Proteins co-purifying with human CCT5 translated alone in rabbit reticulocyte lysate

The chaperonin CCT consists of two rings of eight distinct subunits. Unassembled subunits are recognised by quality-control ubiquitin ligases. TwinStrep-tagged human CCT5 was translated in rabbit reticulocyte lysate, captured on StrepTactin under native conditions and compared with mock translations; spectra were matched to human sequences.

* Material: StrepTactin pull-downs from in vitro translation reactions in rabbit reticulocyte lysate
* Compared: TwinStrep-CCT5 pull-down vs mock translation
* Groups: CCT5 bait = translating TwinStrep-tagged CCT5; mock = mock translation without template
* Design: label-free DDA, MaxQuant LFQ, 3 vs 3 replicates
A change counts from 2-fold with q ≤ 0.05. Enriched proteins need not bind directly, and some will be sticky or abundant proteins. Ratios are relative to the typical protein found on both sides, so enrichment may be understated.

Of 145 proteins tested, 27 were enriched.

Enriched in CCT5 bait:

| Gene name | Fold change | Replicates agreeing | q |
| --- | --- | --- | --- |
| ELOC | 23-fold | 3/3 | 1e-07 |
| CCT2 | 15-fold | 3/3 | 0.01 |
| CAD | 6.3-fold | 3/3 | 2e-05 |
| CCT4 | 6-fold | 3/3 | 0.01 |
| TCP1 | 5-fold | 3/3 | 0.02 |
| CCT7 | 2.9-fold | 3/3 | 0.02 |
| RPL6 | 2.5-fold | 3/3 | 0.006 |
| PSMA2 | 2.2-fold | 3/3 | 0.006 |

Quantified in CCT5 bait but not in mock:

| Gene | Replicates detected |
| --- | --- |
| CCT5 | 3/3 |
| ZNRD2 | 3/3 |
| ELOB | 3/3 |
| NAP1L1 | 3/3 |
| HERC2 | 3/3 |
| RPL8 | 3/3 |
| PSMA6 | 3/3 |
| RPL7A | 3/3 |
| HEBP1 | 3/3 |
| RANGAP1 | 3/3 |
| RPL14 | 3/3 |
| RPS14 | 3/3 |
| PSMA1 | 3/3 |
| RPL10/RPL10L | 3/3 |
| RPL12 | 3/3 |
| RACK1 | 3/3 |
| RPS4X | 3/3 |
| RAB10 | 3/3 |
| ARF3/ARF1/ARF5 | 3/3 |

Elongin B and Elongin C, adaptor components of cullin-RING ubiquitin ligases, stand out among the co-purifying proteins, next to HERC2 and its adaptor ZNRD2. Several 20S proteasome alpha subunits were also enriched with the bait.